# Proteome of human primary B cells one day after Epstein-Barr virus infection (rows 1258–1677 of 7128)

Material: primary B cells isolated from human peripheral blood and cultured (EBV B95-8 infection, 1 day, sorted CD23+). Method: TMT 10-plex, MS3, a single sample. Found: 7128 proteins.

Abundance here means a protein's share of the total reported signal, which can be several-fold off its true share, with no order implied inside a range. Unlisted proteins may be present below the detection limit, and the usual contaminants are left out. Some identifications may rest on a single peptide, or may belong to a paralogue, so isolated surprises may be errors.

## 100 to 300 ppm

ABAT
ABI1
ABI3
ACSF3
ACSS1
ACTR3B
ADARB1
ADD2
AFTPH
AGO1
AK3
AKAP11
AKT2
ALDH4A1
ALDOC
ANKHD1
ANKMY2
ANKRD11
ANXA7
AP1B1
AP1G1
AP2M1
APAF1
APEH
ARFGAP2
ARHGAP27
ARHGAP9
ARPC5L
ASH2L
ATP2A2
ATP6V1B2
ATP6V1C1
BABAM1
BBX
BCL11A
BCL2L13
BCL2L2
BLMH
BLOC1S5
BRAF
BRD3
BTAF1
CAPN2
CAPNS1
CAPRIN1
CASC3
CBFB
CBX3
CC2D1B
CCDC186
CCDC6
CCDC86
CCDC91
CD180
CD72
CDK12
CEP162
CEP290
CHD7
CHMP1A
CHUK
CIR1
CLASP1
CLTA
CLTB
CNP
COPS2
COPS3
CPSF7
CRLF3
CRNKL1
CRTC2
CRYBG1
CSNK1D
CSTF2T
CSTF3
CUL4A
CWF19L1
CWF19L2
CYCS
CYRIB
DBT
DCAF1
DCAF13
DCTN2
DCXR
DDX41
DDX54
DDX60
DHX16
DHX29
DICER1
DMAP1
DNAJA1
DNAJB1
DNAJC11
DNAJC7
DSN1
EBF1
ECI2
ECPAS
EEFSEC
EHD1
EHD3
EHMT2
EIF3G
EIF3H
EIF4E
EML2
EPS15L1
ESD
ESYT1
FABP5
FAM76B
FARSB
FEN1
FKBP5
FLOT1
FOXK1
FOXP1
FUBP3
FXR1
FXR2
G3BP1
G3BP2
GALM
GART
GBE1
GBF1
GBP1
GCFC2
GFM1
GGA1
GIGYF2
GLS
GLYR1
GMEB1
GMFG
GMPR2
GNL1
GOPC
GPS1
GRB2
GRHPR
GTF2F2
GTF3C5
H2AC21
HDGFL2
HELZ2
HINT2
HK2
HLA-DQB1
HMGN2
HNRNPH3
HPCAL1
HPS5
HTATIP2
HTT
IGBP1
IGHD
IMPA1
INPP5B
INTS1
INTS13
IREB2
IRF8
ISY1
ITGAL
ITGB1
ITGB2
IVD
IWS1
JAK3
JUNB
KIF2A
LACTB
LAP3
LNPEP
LSG1
LYZ
LZIC
MAGOHB
MAPRE1
MARK2
MARK3
MAZ
MBD2
MBNL1
MCCC1
MCM3AP
MCM5
MED1
MED12
MEPCE
MGA
MIOS
MLEC
MNDA
MORC2
MORF4L1
MPEG1
MPRIP
MRE11
MSH6
MTA1
MTAP
MTMR6
MYH11
MYL12B
NBN
NCBP3
NCF1
NCOR2
NDRG1
NDUFV1
NEK7
NEMF
NFATC1
NFATC2
NIFK
NIPSNAP2
NKRF
NMT1
NOC3L
NOL8
NOMO1
NR3C1
NSUN5
NT5E
NUP107
NVL
OGA
OSBPL10
OTULIN
PANK4
PAPOLA
PCMT1
PCNP
PCYT1A
PDCD4
PDHA1
PES1
PFAS
PFKM
PFKP
PHF14
PHF20
PHRF1
PICALM
PIK3R4
PIP4K2A
PLCL2
PLEKHO1
PLEKHO2
PMPCB
PNISR
PNPLA6
POLR2I
POR
PPCS
PPFIA1
PPIH
PPME1
PPP1R21
PPP2R2A
PPP4R3A
PRKAR1A
PRMT5
PRPS2
PRRC2B
PSAP
PSD4
PSMA5
PSMA7
PSMB2
PSMB8
PSMC2
PSMC4
PSMC6
PSMD11
PSMD12
PSME3IP1
PTGS1
PTPA
PTPN2
PUM2
PUS1
PUS7
QSOX2
RAB1A
RABGAP1
RAD21
RANGAP1
RB1
RBBP4
RBBP7
RBM17
RBM19
RBM27
RBM33
RDH14
RICTOR
RPL10A
RPL12
RPL27A
RPL28
RPRD1B
RPRD2
RPS13
RPS23
RPS6KA4
RRP1B
RSBN1L
RSL1D1
RTCA
RTF2
RTRAF
RUSF1
SAMD9L
SAP130
SAP18
SBNO1
SCAF8
SCRIB
SDAD1
SDE2
SEC23A
SENP7
SF1
SF3A3
SFSWAP
SH3BGRL
SH3GLB2
SLC25A12
SLMAP
SLU7
SMAP2
SMARCD1
SNRNP40
SORD
SPG21
SPG7
SRBD1
SRCAP
SRP54
SRP68
SRP72
SRP9
SRPRA
SRSF1
STAP1
STAT1
STK24
STRN
STX5
STX7
SUGP2
SUPV3L1
SURF6
SYNCRIP
TAF5
TBC1D5
TBL1X
TCEAL5
TCL1A
TDP1
TECPR1
TERF2
TFEB
TGOLN2
THOC5
THOC7
THOP1
THYN1
TMED2
TMEM192
TNS3
TRA2B
TSC2
TSG101
TSNAX
TSPO
TTC27
TUBB6
TXLNA
TXLNG
TXNRD1
UBE2Q1
UBE2V1
UBXN4
UGDH
UHRF2
UQCRC2
USP10
USP14
USP16
USP48
USP8
UTP14A
VAPA
VPS13A
VPS26A
VPS39
WAC
WDR48
WIZ
WRNIP1
XPC
XPNPEP1
XPO5
XRCC1
YKT6
YTHDC2
ZBTB17
ZC3H4
ZFC3H1
ZHX2
ZNF22
ZNF622
ZYX